Protein composition of decellularized human placental extracellular matrix (1 to 272 of 1089)

Human placentas were perfused with enzymes and detergents to strip away cells, leaving an extracellular matrix scaffold. This matrix was freeze-dried, milled and digested to make injectable hydrogels intended for wound repair, and the matrix proteins were identified by mass spectrometry.

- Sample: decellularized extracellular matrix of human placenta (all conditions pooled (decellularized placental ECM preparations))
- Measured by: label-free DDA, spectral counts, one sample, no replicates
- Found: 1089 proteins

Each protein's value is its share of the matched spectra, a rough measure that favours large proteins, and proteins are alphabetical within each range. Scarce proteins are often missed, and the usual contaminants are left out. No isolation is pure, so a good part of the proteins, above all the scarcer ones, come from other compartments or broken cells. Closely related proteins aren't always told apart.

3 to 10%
{"Gene": "COL6A3", "Accession": "P12111", "Description": "Collagen alpha-3(VI) chain"}
{"Gene": "FBN1", "Accession": "P35555", "Description": "Fibrillin-1"}

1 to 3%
{"Gene name": "COL14A1", "Accession": "Q05707", "Protein name": "Collagen alpha-1(XIV) chain"}
{"Gene name": "COL1A1", "Accession": "P02452", "Protein name": "Collagen alpha-1(I) chain"}
{"Gene name": "FBN2", "Accession": "P35556", "Protein name": "Fibrillin-2"}
{"Gene name": "FLNA", "Accession": "P21333", "Protein name": "Filamin-A"}
{"Gene name": "FN1", "Accession": "P02751", "Protein name": "Fibronectin"}
{"Gene name": "HSPG2", "Accession": "P98160", "Protein name": "Basement membrane-specific heparan sulfate proteoglycan core protein"}
{"Gene name": "LAMA2", "Accession": "P24043", "Protein name": "Laminin subunit alpha-2"}
{"Gene name": "LAMB2", "Accession": "P55268", "Protein name": "Laminin subunit beta-2"}
{"Gene name": "LAMC1", "Accession": "P11047", "Protein name": "Laminin subunit gamma-1"}
{"Gene name": "MYH11", "Accession": "P35749", "Protein name": "Myosin-11"}
{"Gene name": "MYH9", "Accession": "P35579", "Protein name": "Myosin-9"}
{"Gene name": "PLEC", "Accession": "Q15149", "Protein name": "Plectin"}
{"Gene name": "VIM", "Accession": "P08670", "Protein name": "Vimentin"}

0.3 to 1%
{"Symbol": "ACTA2", "Accession": "P62736", "Protein name": "Actin, aortic smooth muscle"}
{"Symbol": "ACTN4", "Accession": "O43707", "Protein name": "Alpha-actinin-4"}
{"Symbol": "AHNAK", "Accession": "Q09666", "Protein name": "Neuroblast differentiation-associated protein AHNAK"}
{"Symbol": "ANXA1", "Accession": "P04083", "Protein name": "Annexin A1"}
{"Symbol": "ANXA2", "Accession": "P07355", "Protein name": "Annexin A2"}
{"Symbol": "CLTC", "Accession": "Q00610", "Protein name": "Clathrin heavy chain 1"}
{"Symbol": "COL15A1", "Accession": "P39059", "Protein name": "Collagen alpha-1(XV) chain"}
{"Symbol": "COL1A2", "Accession": "P08123", "Protein name": "Collagen alpha-2(I) chain"}
{"Symbol": "COL4A2", "Accession": "P08572", "Protein name": "Collagen alpha-2(IV) chain"}
{"Symbol": "COL6A1", "Accession": "P12109", "Protein name": "Collagen alpha-1(VI) chain"}
{"Symbol": "COL6A2", "Accession": "P12110", "Protein name": "Collagen alpha-2(VI) chain"}
{"Symbol": "DCN", "Accession": "P07585", "Protein name": "Decorin"}
{"Symbol": "DES", "Accession": "P17661", "Protein name": "Desmin"}
{"Symbol": "DYNC1H1", "Accession": "Q14204", "Protein name": "Cytoplasmic dynein 1 heavy chain 1"}
{"Symbol": "FGA", "Accession": "P02671", "Protein name": "Fibrinogen alpha chain"}
{"Symbol": "FGB", "Accession": "P02675", "Protein name": "Fibrinogen beta chain"}
{"Symbol": "FGG", "Accession": "P02679", "Protein name": "Fibrinogen gamma chain"}
{"Symbol": "FLNB", "Accession": "O75369", "Protein name": "Filamin-B"}
{"Symbol": "H2AC4", "Accession": "P04908", "Protein name": "Histone H2A type 1-B/E"}
{"Symbol": "H2BC5", "Accession": "P58876", "Protein name": "Histone H2B type 1-D"}
{"Symbol": "H4C1", "Accession": "P62805", "Protein name": "Histone H4"}
{"Symbol": "IQGAP1", "Accession": "P46940", "Protein name": "Ras GTPase-activating-like protein IQGAP1"}
{"Symbol": "KRT18", "Accession": "P05783", "Protein name": "Keratin, type I cytoskeletal 18"}
{"Symbol": "KRT19", "Accession": "P08727", "Protein name": "Keratin, type I cytoskeletal 19"}
{"Symbol": "KRT7", "Accession": "P08729", "Protein name": "Keratin, type II cytoskeletal 7"}
{"Symbol": "KRT8", "Accession": "P05787", "Protein name": "Keratin, type II cytoskeletal 8"}
{"Symbol": "LAMA4", "Accession": "Q16363", "Protein name": "Laminin subunit alpha-4"}
{"Symbol": "LAMA5", "Accession": "O15230", "Protein name": "Laminin subunit alpha-5"}
{"Symbol": "LAMB1", "Accession": "P07942", "Protein name": "Laminin subunit beta-1"}
{"Symbol": "LAMC3", "Accession": "Q9Y6N6", "Protein name": "Laminin subunit gamma-3"}
{"Symbol": "LMNA", "Accession": "P02545", "Protein name": "Prelamin-A/C"}
{"Symbol": "MYH10", "Accession": "P35580", "Protein name": "Myosin-10"}
{"Symbol": "MYO1C", "Accession": "O00159", "Protein name": "Unconventional myosin-Ic"}
{"Symbol": "MYOF", "Accession": "Q9NZM1", "Protein name": "Myoferlin"}
{"Symbol": "NID1", "Accession": "P14543", "Protein name": "Nidogen-1"}
{"Symbol": "PLG", "Accession": "P00747", "Protein name": "Plasminogen"}
{"Symbol": "SPTAN1", "Accession": "Q13813", "Protein name": "Spectrin alpha chain, non-erythrocytic 1"}
{"Symbol": "SPTBN1", "Accession": "Q01082", "Protein name": "Spectrin beta chain, non-erythrocytic 1"}
{"Symbol": "TGM2", "Accession": "P21980", "Protein name": "Protein-glutamine gamma-glutamyltransferase 2"}
{"Symbol": "TINAGL1", "Accession": "Q9GZM7", "Protein name": "Tubulointerstitial nephritis antigen-like"}
{"Symbol": "TLN1", "Accession": "Q9Y490", "Protein name": "Talin-1"}
{"Symbol": "TNXB", "Accession": "P22105", "Protein name": "Tenascin-X"}
{"Symbol": "TUBA1B", "Accession": "P68363", "Protein name": "Tubulin alpha-1B chain"}
{"Symbol": "TUBB", "Accession": "P07437", "Protein name": "Tubulin beta chain"}

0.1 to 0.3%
{"Gene": "A2M", "Accession": "P01023", "Name": "Alpha-2-macroglobulin"}
{"Gene": "ACTG1", "Accession": "P63261", "Name": "Actin, cytoplasmic 2"}
{"Gene": "ACTN1", "Accession": "P12814", "Name": "Alpha-actinin-1"}
{"Gene": "AGRN", "Accession": "O00468", "Name": "Agrin"}
{"Gene": "ALB", "Accession": "P02768", "Name": "Albumin"}
{"Gene": "ALDOA", "Accession": "P04075", "Name": "Fructose-bisphosphate aldolase A"}
{"Gene": "ALPP", "Accession": "P05187", "Name": "Alkaline phosphatase, placental type"}
{"Gene": "ANK1", "Accession": "P16157", "Name": "Ankyrin-1"}
{"Gene": "ANXA4", "Accession": "P09525", "Name": "Annexin A4"}
{"Gene": "ANXA6", "Accession": "P08133", "Name": "Annexin A6"}
{"Gene": "AP2A1", "Accession": "O95782", "Name": "AP-2 complex subunit alpha-1"}
{"Gene": "APOB", "Accession": "P04114", "Name": "Apolipoprotein B-100"}
{"Gene": "ASPN", "Accession": "Q9BXN1", "Name": "Asporin"}
{"Gene": "ATP2A2", "Accession": "P16615", "Name": "Sarcoplasmic/endoplasmic reticulum calcium ATPase 2"}
{"Gene": "ATP5F1A", "Accession": "P25705", "Name": "ATP synthase F(1) complex subunit alpha, mitochondrial"}
{"Gene": "BGN", "Accession": "P21810", "Name": "Biglycan"}
{"Gene": "C3", "Accession": "P01024", "Name": "Complement C3"}
{"Gene": "C4A", "Accession": "P0C0L4", "Name": "Complement C4-A"}
{"Gene": "CALD1", "Accession": "Q05682", "Name": "Caldesmon"}
{"Gene": "CAPN6", "Accession": "Q9Y6Q1", "Name": "Calpain-6"}
{"Gene": "CAVIN1", "Accession": "Q6NZI2", "Name": "Caveolae-associated protein 1"}
{"Gene": "CFH", "Accession": "P08603", "Name": "Complement factor H"}
{"Gene": "CKAP4", "Accession": "Q07065", "Name": "Cytoskeleton-associated protein 4"}
{"Gene": "CLU", "Accession": "P10909", "Name": "Clusterin"}
{"Gene": "COL18A1", "Accession": "P39060", "Name": "Collagen alpha-1(XVIII) chain"}
{"Gene": "COL3A1", "Accession": "P02461", "Name": "Collagen alpha-1(III) chain"}
{"Gene": "COL4A1", "Accession": "P02462", "Name": "Collagen alpha-1(IV) chain"}
{"Gene": "COPA", "Accession": "P53621", "Name": "Coatomer subunit alpha"}
{"Gene": "CTNNA1", "Accession": "P35221", "Name": "Catenin alpha-1"}
{"Gene": "CYP11A1", "Accession": "P05108", "Name": "Cholesterol side-chain cleavage enzyme, mitochondrial"}
{"Gene": "CYP19A1", "Accession": "P11511", "Name": "Aromatase"}
{"Gene": "DDX17", "Accession": "Q92841", "Name": "Probable ATP-dependent RNA helicase DDX17"}
{"Gene": "DEFA3", "Accession": "P59666", "Name": "Neutrophil defensin 3"}
{"Gene": "DNM2", "Accession": "P50570", "Name": "Dynamin-2"}
{"Gene": "EEF1A1", "Accession": "P68104", "Name": "Elongation factor 1-alpha 1"}
{"Gene": "EEF2", "Accession": "P13639", "Name": "Elongation factor 2"}
{"Gene": "EGFR", "Accession": "P00533", "Name": "Epidermal growth factor receptor"}
{"Gene": "EHD2", "Accession": "Q9NZN4", "Name": "EH domain-containing protein 2"}
{"Gene": "EMILIN1", "Accession": "Q9Y6C2", "Name": "EMILIN-1"}
{"Gene": "EZR", "Accession": "P15311", "Name": "Ezrin"}
{"Gene": "F2", "Accession": "P00734", "Name": "Prothrombin"}
{"Gene": "FBLN1", "Accession": "P23142", "Name": "Fibulin-1"}
{"Gene": "H1-2", "Accession": "P16403", "Name": "Histone H1.2"}
{"Gene": "H3C1", "Accession": "P68431", "Name": "Histone H3.1"}
{"Gene": "HNRNPA2B1", "Accession": "P22626", "Name": "Heterogeneous nuclear ribonucleoproteins A2/B1"}
{"Gene": "HNRNPK", "Accession": "P61978", "Name": "Heterogeneous nuclear ribonucleoprotein K"}
{"Gene": "HNRNPM", "Accession": "P52272", "Name": "Heterogeneous nuclear ribonucleoprotein M"}
{"Gene": "HSD3B1", "Accession": "P14060", "Name": "3 beta-hydroxysteroid dehydrogenase/Delta 5-->4-isomerase type 1"}
{"Gene": "HSP90B1", "Accession": "P14625", "Name": "Endoplasmin"}
{"Gene": "HSPA1A", "Accession": "P0DMV8", "Name": "Heat shock 70 kDa protein 1A"}
{"Gene": "HSPA2", "Accession": "P54652", "Name": "Heat shock-related 70 kDa protein 2"}
{"Gene": "HSPA8", "Accession": "P11142", "Name": "Heat shock cognate 71 kDa protein"}
{"Gene": "HSPB1", "Accession": "P04792", "Name": "Heat shock protein beta-1"}
{"Gene": "IDH2", "Accession": "P48735", "Name": "Isocitrate dehydrogenase [NADP], mitochondrial"}
{"Gene": "IGHM", "Accession": "P01871", "Name": "Immunoglobulin heavy constant mu"}
{"Gene": "ILK", "Accession": "Q13418", "Name": "Scaffold protein ILK"}
{"Gene": "IQGAP2", "Accession": "Q13576", "Name": "Ras GTPase-activating-like protein IQGAP2"}
{"Gene": "LASP1", "Accession": "Q14847", "Name": "LIM and SH3 domain protein 1"}
{"Gene": "LMNB2", "Accession": "Q03252", "Name": "Lamin-B2"}
{"Gene": "LRP1", "Accession": "Q07954", "Name": "Prolow-density lipoprotein receptor-related protein 1"}
{"Gene": "LTBP1", "Accession": "Q14766", "Name": "Latent-transforming growth factor beta-binding protein 1"}
{"Gene": "LUM", "Accession": "P51884", "Name": "Lumican"}
{"Gene": "LYZ", "Accession": "P61626", "Name": "Lysozyme C"}
{"Gene": "MACROH2A1", "Accession": "O75367", "Name": "Core histone macro-H2A.1"}
{"Gene": "MAOA", "Accession": "P21397", "Name": "Amine oxidase [flavin-containing] A"}
{"Gene": "MFAP2", "Accession": "P55001", "Name": "Microfibrillar-associated protein 2"}
{"Gene": "MSN", "Accession": "P26038", "Name": "Moesin"}
{"Gene": "MYL6", "Accession": "P60660", "Name": "Myosin light polypeptide 6"}
{"Gene": "MYL9", "Accession": "P24844", "Name": "Myosin regulatory light polypeptide 9"}
{"Gene": "MYO1B", "Accession": "O43795", "Name": "Unconventional myosin-Ib"}
{"Gene": "NIBAN2", "Accession": "Q96TA1", "Name": "Protein Niban 2"}
{"Gene": "NID2", "Accession": "Q14112", "Name": "Nidogen-2"}
{"Gene": "NUMA1", "Accession": "Q14980", "Name": "Nuclear mitotic apparatus protein 1"}
{"Gene": "OGN", "Accession": "P20774", "Name": "Mimecan"}
{"Gene": "P0DOX5", "Accession": "P0DOX5", "Name": "Immunoglobulin gamma-1 heavy chain"}
{"Gene": "PALLD", "Accession": "Q8WX93", "Name": "Palladin"}
{"Gene": "PHB2", "Accession": "Q99623", "Name": "Prohibitin-2"}
{"Gene": "PKM", "Accession": "P14618", "Name": "Pyruvate kinase PKM"}
{"Gene": "POSTN", "Accession": "Q15063", "Name": "Periostin"}
{"Gene": "PPIB", "Accession": "P23284", "Name": "Peptidyl-prolyl cis-trans isomerase B"}
{"Gene": "PRDX1", "Accession": "Q06830", "Name": "Peroxiredoxin-1"}
{"Gene": "PRELP", "Accession": "P51888", "Name": "Prolargin"}
{"Gene": "PRKDC", "Accession": "P78527", "Name": "DNA-dependent protein kinase catalytic subunit"}
{"Gene": "RASA1", "Accession": "P20936", "Name": "Ras GTPase-activating protein 1"}
{"Gene": "RPL3", "Accession": "P39023", "Name": "Large ribosomal subunit protein uL3"}
{"Gene": "RPN1", "Accession": "P04843", "Name": "Dolichyl-diphosphooligosaccharide--protein glycosyltransferase subunit 1"}
{"Gene": "RPS3A", "Accession": "P61247", "Name": "Small ribosomal subunit protein eS1"}
{"Gene": "RRBP1", "Accession": "Q9P2E9", "Name": "Ribosome-binding protein 1"}
{"Gene": "S100A11", "Accession": "P31949", "Name": "Protein S100-A11"}
{"Gene": "SERPINA1", "Accession": "P01009", "Name": "Alpha-1-antitrypsin"}
{"Gene": "SFPQ", "Accession": "P23246", "Name": "Splicing factor, proline- and glutamine-rich"}
{"Gene": "SLC25A6", "Accession": "P12236", "Name": "ADP/ATP translocase 3"}
{"Gene": "SLC2A1", "Accession": "P11166", "Name": "Solute carrier family 2, facilitated glucose transporter member 1"}
{"Gene": "SLC4A1", "Accession": "P02730", "Name": "Band 3 anion transport protein"}
{"Gene": "SPTA1", "Accession": "P02549", "Name": "Spectrin alpha chain, erythrocytic 1"}
{"Gene": "SPTB", "Accession": "P11277", "Name": "Spectrin beta chain, erythrocytic"}
{"Gene": "STOM", "Accession": "P27105", "Name": "Stomatin"}
{"Gene": "TAGLN", "Accession": "Q01995", "Name": "Transgelin"}
{"Gene": "TGFBI", "Accession": "Q15582", "Name": "Transforming growth factor-beta-induced protein ig-h3"}
{"Gene": "TMEM43", "Accession": "Q9BTV4", "Name": "Transmembrane protein 43"}
{"Gene": "TNC", "Accession": "P24821", "Name": "Tenascin"}
{"Gene": "TPM1", "Accession": "P09493", "Name": "Tropomyosin alpha-1 chain"}
{"Gene": "VCAN", "Accession": "P13611", "Name": "Versican core protein"}
{"Gene": "VCL", "Accession": "P18206", "Name": "Vinculin"}
{"Gene": "VDAC1", "Accession": "P21796", "Name": "Non-selective voltage-gated ion channel VDAC1"}
{"Gene": "VDAC2", "Accession": "P45880", "Name": "Non-selective voltage-gated ion channel VDAC2"}
{"Gene": "VTN", "Accession": "P04004", "Name": "Vitronectin"}
{"Gene": "VWF", "Accession": "P04275", "Name": "von Willebrand factor"}

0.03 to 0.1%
{"Gene": "ACLY", "Accession": "P53396", "Protein name": "ATP-citrate synthase"}
{"Gene": "ADAMTSL4", "Accession": "Q6UY14", "Protein name": "ADAMTS-like protein 4"}
{"Gene": "AHSG", "Accession": "P02765", "Protein name": "Alpha-2-HS-glycoprotein"}
{"Gene": "ANXA11", "Accession": "P50995", "Protein name": "Annexin A11"}
{"Gene": "ANXA5", "Accession": "P08758", "Protein name": "Annexin A5"}
{"Gene": "ANXA7", "Accession": "P20073", "Protein name": "Annexin A7"}
{"Gene": "AOC1", "Accession": "P19801", "Protein name": "Diamine oxidase [copper-containing]"}
{"Gene": "APOE", "Accession": "P02649", "Protein name": "Apolipoprotein E"}
{"Gene": "ARCN1", "Accession": "P48444", "Protein name": "Coatomer subunit delta"}
{"Gene": "ATP5F1B", "Accession": "P06576", "Protein name": "ATP synthase F(1) complex subunit beta, mitochondrial"}
{"Gene": "C1QB", "Accession": "P02746", "Protein name": "Complement C1q subcomponent subunit B"}
{"Gene": "C7", "Accession": "P10643", "Protein name": "Complement component C7"}
{"Gene": "CANX", "Accession": "P27824", "Protein name": "Calnexin"}
{"Gene": "CAPZB", "Accession": "P47756", "Protein name": "F-actin-capping protein subunit beta"}
{"Gene": "CAV1", "Accession": "Q03135", "Protein name": "Caveolin-1"}
{"Gene": "COL21A1", "Accession": "Q96P44", "Protein name": "Collagen alpha-1(XXI) chain"}
{"Gene": "COL5A1", "Accession": "P20908", "Protein name": "Collagen alpha-1(V) chain"}
{"Gene": "COPG1", "Accession": "Q9Y678", "Protein name": "Coatomer subunit gamma-1"}
{"Gene": "CRYAB", "Accession": "P02511", "Protein name": "Alpha-crystallin B chain"}
{"Gene": "CSH1", "Accession": "P0DML2", "Protein name": "Chorionic somatomammotropin hormone 1"}
{"Gene": "CSRP1", "Accession": "P21291", "Protein name": "Cysteine and glycine-rich protein 1"}
{"Gene": "CTNNB1", "Accession": "P35222", "Protein name": "Catenin beta-1"}
{"Gene": "CTNND1", "Accession": "O60716", "Protein name": "Catenin delta-1"}
{"Gene": "CYB5R1", "Accession": "Q9UHQ9", "Protein name": "NADH-cytochrome b5 reductase 1"}
{"Gene": "CYFIP1", "Accession": "Q7L576", "Protein name": "Cytoplasmic FMR1-interacting protein 1"}
{"Gene": "DDX3X", "Accession": "O00571", "Protein name": "ATP-dependent RNA helicase DDX3X"}
{"Gene": "DLST", "Accession": "P36957", "Protein name": "Dihydrolipoyllysine-residue succinyltransferase component of 2-oxoglutarate dehydrogenase complex, mitochondrial"}
{"Gene": "DPYSL2", "Accession": "Q16555", "Protein name": "Dihydropyrimidinase-related protein 2"}
{"Gene": "DPYSL3", "Accession": "Q14195", "Protein name": "Dihydropyrimidinase-related protein 3"}
{"Gene": "DSP", "Accession": "P15924", "Protein name": "Desmoplakin"}
{"Gene": "DYSF", "Accession": "O75923", "Protein name": "Dysferlin"}
{"Gene": "EEA1", "Accession": "Q15075", "Protein name": "Early endosome antigen 1"}
{"Gene": "EEF1G", "Accession": "P26641", "Protein name": "Elongation factor 1-gamma"}
{"Gene": "EFEMP1", "Accession": "Q12805", "Protein name": "EGF-containing fibulin-like extracellular matrix protein 1"}
{"Gene": "EHD1", "Accession": "Q9H4M9", "Protein name": "EH domain-containing protein 1"}
{"Gene": "EIF3A", "Accession": "Q14152", "Protein name": "Eukaryotic translation initiation factor 3 subunit A"}
{"Gene": "EMILIN2", "Accession": "Q9BXX0", "Protein name": "EMILIN-2"}
{"Gene": "EPRS1", "Accession": "P07814", "Protein name": "Bifunctional glutamate/proline--tRNA ligase"}
{"Gene": "ERLIN2", "Accession": "O94905", "Protein name": "Erlin-2"}
{"Gene": "F13A1", "Accession": "P00488", "Protein name": "Coagulation factor XIII A chain"}
{"Gene": "FASN", "Accession": "P49327", "Protein name": "Fatty acid synthase"}
{"Gene": "FBLN2", "Accession": "P98095", "Protein name": "Fibulin-2"}
{"Gene": "FHL1", "Accession": "Q13642", "Protein name": "Four and a half LIM domains protein 1"}
{"Gene": "FLOT1", "Accession": "O75955", "Protein name": "Flotillin-1"}
{"Gene": "FLOT2", "Accession": "Q14254", "Protein name": "Flotillin-2"}
{"Gene": "FMOD", "Accession": "Q06828", "Protein name": "Fibromodulin"}
{"Gene": "GNAI2", "Accession": "P04899", "Protein name": "Guanine nucleotide-binding protein G(i) subunit alpha-2"}
{"Gene": "GSN", "Accession": "P06396", "Protein name": "Gelsolin"}
{"Gene": "H1-5", "Accession": "P16401", "Protein name": "Histone H1.5"}
{"Gene": "HAPLN1", "Accession": "P10915", "Protein name": "Hyaluronan and proteoglycan link protein 1"}
{"Gene": "HDLBP", "Accession": "Q00341", "Protein name": "Vigilin"}
{"Gene": "HNRNPA3", "Accession": "P51991", "Protein name": "Heterogeneous nuclear ribonucleoprotein A3"}
{"Gene": "HNRNPC", "Accession": "P07910", "Protein name": "Heterogeneous nuclear ribonucleoproteins C1/C2"}
{"Gene": "HNRNPD", "Accession": "Q14103", "Protein name": "Heterogeneous nuclear ribonucleoprotein D0"}
{"Gene": "HNRNPU", "Accession": "Q00839", "Protein name": "Heterogeneous nuclear ribonucleoprotein U"}
{"Gene": "HP1BP3", "Accession": "Q5SSJ5", "Protein name": "Heterochromatin protein 1-binding protein 3"}
{"Gene": "HSP90AB1", "Accession": "P08238", "Protein name": "Heat shock protein HSP 90-beta"}
{"Gene": "HSPA12B", "Accession": "Q96MM6", "Protein name": "Heat shock 70 kDa protein 12B"}
{"Gene": "ITGA6", "Accession": "P23229", "Protein name": "Integrin alpha-6"}
{"Gene": "ITGB1", "Accession": "P05556", "Protein name": "Integrin beta-1"}
{"Gene": "ITGB4", "Accession": "P16144", "Protein name": "Integrin beta-4"}
{"Gene": "ITIH1", "Accession": "P19827", "Protein name": "Inter-alpha-trypsin inhibitor heavy chain H1"}
{"Gene": "ITIH2", "Accession": "P19823", "Protein name": "Inter-alpha-trypsin inhibitor heavy chain H2"}
{"Gene": "ITIH4", "Accession": "Q14624", "Protein name": "Inter-alpha-trypsin inhibitor heavy chain H4"}
{"Gene": "LDHA", "Accession": "P00338", "Protein name": "L-lactate dehydrogenase A chain"}
{"Gene": "LMNB1", "Accession": "P20700", "Protein name": "Lamin-B1"}
{"Gene": "LPP", "Accession": "Q93052", "Protein name": "Lipoma-preferred partner"}
{"Gene": "MATN2", "Accession": "O00339", "Protein name": "Matrilin-2"}
{"Gene": "MFAP5", "Accession": "Q13361", "Protein name": "Microfibrillar-associated protein 5"}
{"Gene": "MMRN2", "Accession": "Q9H8L6", "Protein name": "Multimerin-2"}
{"Gene": "MVP", "Accession": "Q14764", "Protein name": "Major vault protein"}
{"Gene": "P4HB", "Accession": "P07237", "Protein name": "Protein disulfide-isomerase"}
{"Gene": "PCBP1", "Accession": "Q15365", "Protein name": "Poly(rC)-binding protein 1"}
{"Gene": "PDCD6IP", "Accession": "Q8WUM4", "Protein name": "Programmed cell death 6-interacting protein"}
{"Gene": "PDLIM7", "Accession": "Q9NR12", "Protein name": "PDZ and LIM domain protein 7"}
{"Gene": "PHB1", "Accession": "P35232", "Protein name": "Prohibitin 1"}
{"Gene": "RAB1A", "Accession": "P62820", "Protein name": "Ras-related protein Rab-1A"}
{"Gene": "RACK1", "Accession": "P63244", "Protein name": "Small ribosomal subunit protein RACK1"}
{"Gene": "RAN", "Accession": "P62826", "Protein name": "GTP-binding nuclear protein Ran"}
{"Gene": "RPL4", "Accession": "P36578", "Protein name": "Large ribosomal subunit protein uL4"}
{"Gene": "RPL6", "Accession": "Q02878", "Protein name": "Large ribosomal subunit protein eL6"}
{"Gene": "RPL7", "Accession": "P18124", "Protein name": "Large ribosomal subunit protein uL30"}
{"Gene": "RPS18", "Accession": "P62269", "Protein name": "Small ribosomal subunit protein uS13"}
{"Gene": "RPS3", "Accession": "P23396", "Protein name": "Small ribosomal subunit protein uS3"}
{"Gene": "RPS4X", "Accession": "P62701", "Protein name": "Small ribosomal subunit protein eS4, X isoform"}
{"Gene": "S100P", "Accession": "P25815", "Protein name": "Protein S100-P"}
{"Gene": "SAMHD1", "Accession": "Q9Y3Z3", "Protein name": "Deoxynucleoside triphosphate triphosphohydrolase SAMHD1"}
{"Gene": "SBSPON", "Accession": "Q8IVN8", "Protein name": "Somatomedin-B and thrombospondin type-1 domain-containing protein"}
{"Gene": "SEPTIN11", "Accession": "Q9NVA2", "Protein name": "Septin-11"}
{"Gene": "SEPTIN7", "Accession": "Q16181", "Protein name": "Septin-7"}
{"Gene": "SERPINB2", "Accession": "P05120", "Protein name": "Plasminogen activator inhibitor 2"}
{"Gene": "SERPINH1", "Accession": "P50454", "Protein name": "Serpin H1"}
{"Gene": "SVEP1", "Accession": "Q4LDE5", "Protein name": "Sushi, von Willebrand factor type A, EGF and pentraxin domain-containing protein 1"}
{"Gene": "TAGLN2", "Accession": "P37802", "Protein name": "Transgelin-2"}
{"Gene": "TCP1", "Accession": "P17987", "Protein name": "T-complex protein 1 subunit alpha"}
{"Gene": "TFRC", "Accession": "P02786", "Protein name": "Transferrin receptor protein 1"}
{"Gene": "THBS1", "Accession": "P07996", "Protein name": "Thrombospondin-1"}
{"Gene": "TNS1", "Accession": "Q9HBL0", "Protein name": "Tensin-1"}
{"Gene": "TPM2", "Accession": "P07951", "Protein name": "Tropomyosin beta chain"}
{"Gene": "TPM4", "Accession": "P67936", "Protein name": "Tropomyosin alpha-4 chain"}
{"Gene": "TPR", "Accession": "P12270", "Protein name": "Nucleoprotein TPR"}
{"Gene": "TUFM", "Accession": "P49411", "Protein name": "Elongation factor Tu, mitochondrial"}
{"Gene": "UGP2", "Accession": "Q16851", "Protein name": "UTP--glucose-1-phosphate uridylyltransferase"}
{"Gene": "VCP", "Accession": "P55072", "Protein name": "Transitional endoplasmic reticulum ATPase"}
{"Gene": "XRCC5", "Accession": "P13010", "Protein name": "X-ray repair cross-complementing protein 5"}

Matrix and basement-membrane proteins lead the list: fibrillins 1 and 2, collagen VI chains, laminins, perlecan (HSPG2) and fibronectin. Cytoskeletal proteins such as smooth-muscle myosin, vimentin, smooth-muscle actin and the trophoblast keratins 7, 8, 18 and 19 show that some cellular material survived decellularization, and fibrinogen chains and plasminogen most likely come from blood trapped in this highly vascular tissue. Values are each protein's share of all spectral counts in the sample, not absolute amounts, and spectral counts favour very large proteins like fibrillin, plectin and dynein heavy chain.